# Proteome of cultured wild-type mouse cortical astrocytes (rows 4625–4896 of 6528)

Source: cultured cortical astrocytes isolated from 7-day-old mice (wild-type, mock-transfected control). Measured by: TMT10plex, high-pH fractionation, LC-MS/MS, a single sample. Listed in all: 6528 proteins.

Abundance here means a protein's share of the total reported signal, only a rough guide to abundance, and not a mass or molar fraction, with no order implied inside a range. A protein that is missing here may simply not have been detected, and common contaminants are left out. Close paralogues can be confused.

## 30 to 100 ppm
• Tyrosine-protein kinase (ABL2)
• Acyl-CoA-binding domain-containing protein 6 (Acbd6)
• Adenylate cyclase type 6 (Adcy6)
• Adhesion G protein-coupled receptor E1 (ADGRE1)
• ADP-dependent glucokinase (ADPGK)
• Protein argonaute-1 (Ago1)
• Jouberin (AHI1)
• Iron-sulfur cluster assembly 1 homolog, mitochondrial (AK157302)
• A kinase (PRKA) anchor protein 8-like (AKAP8L)
• Archaemetzincin-2 (AMZ2)
• Protein angel homolog 2 (Angel2)
• Ankyrin 3, epithelial, isoform CRA_l (ANK3)
• AP-1 complex subunit sigma-1A (Ap1s1)
• AP-3 complex subunit mu-1 (AP3M1)
• Gamma-secretase subunit APH-1A (Aph1a)
• ADP-ribosylation factor 6 (Arf6)
• Rho guanine nucleotide exchange factor 19 (Arhgef19)
• ADP-ribosylation factor-like protein 6-interacting protein 6 (Arl6ip6)
• Armadillo repeat-containing protein 10 (Armc10)
• Arf-GAP with SH3 domain, ANK repeat and PH domain-containing protein 3 (Asap3)
• Ankyrin repeat and SOCS box protein 8 (ASB8)
• ATPase family AAA domain-containing protein 2 (ATAD2)
• Renin receptor (ATP6AP2)
• BBSome complex member BBS2 (Bbs2)
• BC035947 protein (BC035947)
• 3-hydroxybutyrate dehydrogenase type 2 (BDH2)
• BolA-like protein 3 (BOLA3)
• Ribosome biogenesis protein BOP1 (Bop1)
• Serine/threonine-protein kinase B-raf (Braf)
• Calcium/calmodulin-dependent protein kinase kinase 2 (CAMKK2)
• Calpain-7 (Capn7)
• Cdc42 effector protein 4 (Cdc42ep4)
• Cadherin-13 (Cdh13)
• Cyclin-dependent kinase 2 (Cdk2)
• Threonylcarbamoyladenosine tRNA methylthiotransferase (Cdkal1)
• Centrosomal protein of 55 kDa (Cep55)
• Centrin-3 (Cetn3)
• Protein Chd3 (CHD3)
• CDGSH iron-sulfur domain-containing protein 3, mitochondrial (Cisd3)
• Creatine kinase M-type (CKM)
• Ceroid-lipofuscinosis neuronal protein 5 homolog (CLN5)
• CCR4-NOT transcription complex subunit 9 (Cnot9)
• Protein canopy homolog 3 (Cnpy3)
• Cystatin-C (Cst3)
• RNA polymerase II subunit A C-terminal domain phosphatase (Ctdp1)
• Carboxy-terminal domain RNA polymerase II polypeptide A small phosphatase 1 (Ctdsp1)
• CXXC finger 1 (PHD domain), isoform CRA_f (CXXC1)
• CYFIP-related Rac1 interactor A (Cyria)
• DDB1- and CUL4-associated factor 7 (Dcaf7)
• DCN1-like protein (DCUN1D1)
• D-aspartate oxidase (Ddo)
• Differentially-expressed in FDCP 6 (DEF6)
• Protein diaphanous homolog 3 (DIAPH3)
• Death-inducer obliterator 1 (Dido1)
• Dip2c protein (DIP2C)
• GTP-binding protein Di-Ras2 (DIRAS2)
• Disks large-associated protein 4 (Dlgap4)
• DnaJ homolog subfamily C member 16 (Dnajc16)
• Protein C-mannosyl-transferase DPY19L1 (Dpy19l1)
• Dual serine/threonine and tyrosine protein kinase (DSTYK)
• Probable rRNA-processing protein EBP2 (Ebna1bp2)
• Endothelin-converting enzyme 2 (ECE2)
• Protein-lysine N-methyltransferase N6amt2 (Eef1akmt1)
• ER membrane protein complex subunit 6 (Emc6)
• E1A-binding protein p400 (Ep400)
• Protein 4.1 (EPB41)
• Ephrin type-A receptor 4 (Epha4)
• Receptor tyrosine-protein kinase erbB-2 (Erbb2)
• Endoplasmic reticulum-Golgi intermediate compartment protein 2 (Ergic2)
• Separin (Espl1)
• Protein Evi5l (EVI5L)
• Exosome complex component RRP41 (Exosc4)
• FAS-associated death domain protein (Fadd)
• Fatty acid desaturase 3 (FADS3)
• Protein FAM114A2 (Fam114a2)
• Phenylalanine--tRNA ligase, mitochondrial (Fars2)
• Tumor necrosis factor receptor superfamily member 6 (Fas)
• Protein Fbxw9 (FBXW9)
• Peptidyl-prolyl cis-trans isomerase FKBP11 (Fkbp11)
• Protein farnesyltransferase subunit beta (FNTB)
• Polypeptide N-acetylgalactosaminyltransferase 4 (Galnt4)
• GRIP and coiled-coil domain-containing protein 1 (Gcc1)
• Gamma-glutamylcyclotransferase (Ggct)
• Glucose-induced degradation protein 8 homolog (Gid8)
• Glutaredoxin-related protein 5, mitochondrial (Glrx5)
• Protein Gm20517 (Gm20517)
• Guanine nucleotide-binding protein G(i) subunit alpha-1 (Gnai1)
• Golgi reassembly-stacking protein 1 (GORASP1)
• Glutamate receptor 2 (GRIA2)
• General transcription factor IIIC, polypeptide 3 (GTF3C3)
• Histone deacetylase 4 (Hdac4)
• Protein HEXIM1 (Hexim1)
• Protein Hikeshi (Hikeshi)
• HN1-like protein (HN1L)
• Checkpoint protein HUS1 (Hus1)
• Interferon-induced helicase C domain-containing protein 1 (Ifih1)
• Interferon-related developmental regulator 1 (Ifrd1)
• Immunoglobulin superfamily DCC subclass member 4 (IGDCC4)
• Immunoglobulin superfamily member 3 (IGSF3)
• Integrator complex subunit 9 (INTS9)
• Interferon-gamma-inducible GTPase Ifgge protein (IRGC1)
• Integral membrane protein 2B (Itm2b)
• Katanin p60 ATPase-containing subunit A-like 1 (Katnal1)
• Kazrin (KAZN)
• Kelch repeat and BTB domain-containing protein 2 (Kbtbd2)
• Lysine-specific demethylase 3A (Kdm3a)
• Lysine-specific demethylase 5C (Kdm5c)
• Kinesin-like protein KIF2C (Kif2c)
• Importin subunit alpha-3 (KPNA4)
• Leptin receptor (Lepr)
• Leptin receptor gene-related protein (Leprot)
• Lysophospholipase-like protein 1 (LYPLAL1)
• Leucine-zipper-like transcriptional regulator 1 (LZTR1)
• Mitogen activated protein kinase kinase kinase 7, isoform CRA_a (MAP3K7)
• Mitogen-activated protein kinase kinase kinase kinase (MAP4K3)
• Muscleblind-like protein 2 (Mbnl2)
• Mediator of RNA polymerase II transcription subunit 17 (Med17)
• 7SK snRNA methylphosphate capping enzyme (Mepce)
• tRNA N(3)-cytidine methyltransferase METTL8, mitochondrial (Mettl8)
• Sodium-dependent lysophosphatidylcholine symporter 1 (Mfsd2a)
• MICOS complex subunit MIC13 (Micos13)
• Calcium uptake protein 3, mitochondrial (Micu3)
• E3 ubiquitin-protein ligase Midline-1 (MID1)
• E3 ubiquitin-protein ligase makorin-2 (Mkrn2)
• Myeloid leukemia factor 2 (MLF2)
• MAGUK p55 subfamily member 2 (Mpp2)
• Large ribosomal subunit protein bL12m (Mrpl12)
• Large ribosomal subunit protein bL20m (Mrpl20)
• 39S ribosomal protein L40, mitochondrial (MRPL40)
• Large ribosomal subunit protein mL46 (Mrpl46)
• Small ribosomal subunit protein uS12m (Mrps12)
• Small ribosomal subunit protein mS23 (Mrps23)
• Small ribosomal subunit protein mS34 (Mrps34)
• Methylsterol monooxygenase 1 (Msmo1)
• Microtubule cross-linking factor 3 (Mtcl3)
• Methylenetetrahydrofolate reductase (NADPH) (Mthfr)
• Unconventional myosin-Ig (Myo1g)
• N-alpha-acetyltransferase 10 (NAA10)
• Nucleosome assembly protein 1-like 1 (NAP1L1)
• NADH dehydrogenase [ubiquinone] 1 beta subcomplex subunit 4 (Ndufb4)
• Sialidase-1 (Neu1)
• Transcriptional repressor NF-X1 (Nfx1)
• Nuclear transcription factor Y subunit gamma (Nfyc)
• Nitric oxide-associated protein 1 (Noa1)
• Polynucleotide 5'-hydroxyl-kinase NOL9 (Nol9)
• Nucleolar MIF4G domain-containing protein 1 (Nom1)
• Death domain-containing membrane protein NRADD (Nradd)
• Neuropilin-1 (Nrp1)
• Neuropilin-2 (Nrp2)
• Ribosome biogenesis protein NSA2 homolog (Nsa2)
• NudC domain-containing protein 2 (NUDCD2)
• Ornithine decarboxylase (Odc1)
• Peroxisomal N(1)-acetyl-spermine/spermidine oxidase (Paox)
• Pre-mRNA cleavage complex 2 protein Pcf11 (Pcf11)
• Programmed cell death 2, isoform CRA_b (PDCD2)
• Dual specificity calcium/calmodulin-dependent 3',5'-cyclic nucleotide phosphodiesterase 1B (Pde1b)
• Phosphodiesterase (PDE4D)
• Phagosome assembly factor 1 (Phaf1)
• PRKCA-binding protein (PICK1)
• Protein Pigg (PIGG)
• Phosphatidylinositol glycan anchor biosynthesis class U protein (PIGU)
• Cytoplasmic phosphatidylinositol transfer protein 1 (Pitpnc1)
• Pleckstrin homology domain-containing family A member 2 (Plekha2)
• Pleckstrin homology domain-containing family F member 1 (Plekhf1)
• Phospholipid phosphatase 1 (Plpp1)
• Plexin-D1 (Plxnd1)
• Podocalyxin (PODXL)
• DNA-directed RNA polymerases I, II, and III subunit RPABC3 (Polr2h)
• Major prion protein (Prnp)
• Pre-mRNA-processing factor 39 (PRPF39)
• PH and SEC7 domain-containing protein 3 (PSD3)
• PH and SEC7 domain-containing protein 4 (Psd4)
• 26S proteasome non-ATPase regulatory subunit 9 (Psmd9)
• Proline-serine-threonine phosphatase-interacting protein 1 (PSTPIP1)
• Tyrosine-protein phosphatase non-receptor type 14 (PTPN14)
• Parvalbumin alpha (Pvalb)
• Apoptosis-associated speck-like protein containing CARD (PYCARD)
• Glutamine-rich protein 1 (QRICH1)
• Guanine nucleotide exchange factor for Rab-3A (Rab3il1)
• Ras-related protein Rab-7b (Rab7b)
• Ral GTPase-activating protein subunit alpha-2 (RALGAPA2)
• Rap guanine nucleotide exchange factor 2 (RAPGEF2)
• RAS protein-specific guanine nucleotide-releasing factor 1 (RASGRF1)
• RNA-binding protein 5 (Rbm5)
• RNA-binding protein with multiple splicing (Rbpms)
• RNA 3'-terminal phosphate cyclase-like protein (Rcl1)
• Retinol dehydrogenase 10 (Rdh10)
• Proto-oncogene tyrosine-protein kinase receptor Ret (Ret)
• Reticulophagy regulator 3 (Retreg3)
• Raftlin (Rftn1)
• Inactive rhomboid protein 2 (Rhbdf2)
• Telomere-associated protein RIF1 (Rif1)
• Ribosomal oxygenase 2 (Riox2)
• Regulator of microtubule dynamics protein 1 (Rmdn1)
• Ribonuclease H2 subunit A (Rnaseh2a)
• E3 ubiquitin-protein ligase RNF25 (RNF25)
• RNA polymerase II-associated protein 1 (Rpap1)
• Large ribosomal subunit protein uL30-like 1 (Rpl7l1)
• Ribonuclease P protein subunit p30 (Rpp30)
• Store-operated calcium entry-associated regulatory factor (SARAF)
• Protein SCAI (Scai)
• Secretory carrier membrane protein 2 (SCAMP2)
• Splicing regulator SDE2 (Sde2)
• Stromal cell-derived factor 2-like protein 1 (Sdf2l1)
• SEC14-like protein 2 (Sec14l2)
• Selenium-binding protein 2 (Selenbp2)
• SHC-transforming protein 1 (Shc1)
• SID1 transmembrane family member 2 (SIDT2)
• Mitochondrial basic amino acids transporter (Slc25a29)
• Mitochondrial glutathione transporter SLC25A40 (Slc25a40)
• Sodium- and chloride-dependent GABA transporter 3 (Slc6a11)
• High affinity cationic amino acid transporter 1 (Slc7a1)
• SRA stem-loop-interacting RNA-binding protein, mitochondrial (Slirp)
• U1 small nuclear ribonucleoprotein C (SNRPC)
• Sterol O-acyltransferase 1 (Soat1)
• Signal peptidase complex subunit 1 (SPCS1)
• SPRY domain-containing protein 4 (Spryd4)
• Protein Srcap (Srcap)
• Signal recognition particle 19 kDa protein (SRP19)
• Signal recognition particle 9 kDa protein (Srp9)
• Sperm-specific antigen 2 homolog (SSFA2)
• Translocon-associated protein subunit alpha (Ssr1)
• PCTP-like protein (STARD10)
• START domain containing 3, isoform CRA_c (STARD3)
• STING ER exit protein (Steep1)
• Serine/threonine-protein kinase 17B (Stk17b)
• Succinyl-CoA:glutarate CoA-transferase (Sugct)
• SURP and G-patch domain-containing protein 1 (Sugp1)
• Polycomb protein Suz12 (Suz12)
• Synemin (Synm)
• Phosphatidate cytidylyltransferase, mitochondrial (TAMM41)
• Transport and Golgi organization 2 homolog (Tango2)
• TBC1 domain family member 5 (Tbc1d5)
• T-complex protein 11-like protein 1 (Tcp11l1)
• G/T mismatch-specific thymine DNA glycosylase (Tdg)
• Tudor domain-containing protein 1 (Tdrd1)
• Transmembrane protein 120A (Tmem120a)
• Transmembrane protein 126A (Tmem126a)
• Membralin (Tmem259)
• Transmembrane protein 41A (Tmem41a)
• Tumor necrosis factor alpha-induced protein 3 (Tnfaip3)
• Tumor necrosis factor alpha-induced protein 8-like protein 2 (Tnfaip8l2)
• Target of Myb1 membrane trafficking protein (Tom1)
• TOM1-like protein 1 (TOM1L1)
• Mitochondrial import receptor subunit TOM5 homolog (Tomm5)
• Protein-tyrosine sulfotransferase 1 (Tpst1)
• TRAF-type zinc finger domain-containing protein 1 (TRAFD1)
• tRNA (adenine(58)-N(1))-methyltransferase catalytic subunit TRMT61A (Trmt61a)
• Pseudouridylate synthase TRUB1 (Trub1)
• Tetratricopeptide repeat protein 4 (TTC4)
• Thioredoxin domain-containing protein 15 (Txndc15)
• Ubiquitin-conjugating enzyme E2 D1 (Ube2d1)
• Ubiquitin-protein ligase E3B (Ube3b)
• RING finger protein unkempt homolog (Unk)
• Ubiquinol-cytochrome-c reductase complex assembly factor 2 (UQCC2)
• Unconventional prefoldin RPB5 interactor (URI1)
• Ubiquitin carboxyl-terminal hydrolase 32 (Usp32)
• Probable U3 small nucleolar RNA-associated protein 11 (Utp11)
• Guanine nucleotide exchange factor VAV3 (Vav3)
• Vitamin K epoxide reductase complex subunit 1-like protein 1 (VKORC1L1)
• Vacuolar protein sorting-associated protein 37A (Vps37a)
• WASH complex subunit 1 (Washc1)
• WD repeat-containing protein 46 (Wdr46)
• WD repeat-containing protein 55 (Wdr55)
• WD repeat-containing protein 89 (Wdr89)
• WD repeat-containing protein 91 (Wdr91)
• E3 ubiquitin-protein ligase XIAP (Xiap)
• Xaa-Pro aminopeptidase 3 (Xpnpep3)
• YrdC domain-containing protein, mitochondrial (YRDC)
• Protein archease (ZBTB8OS)
• Zinc finger CCHC domain-containing protein 8 (Zcchc8)
• AN1-type zinc finger protein 6 (Zfand6)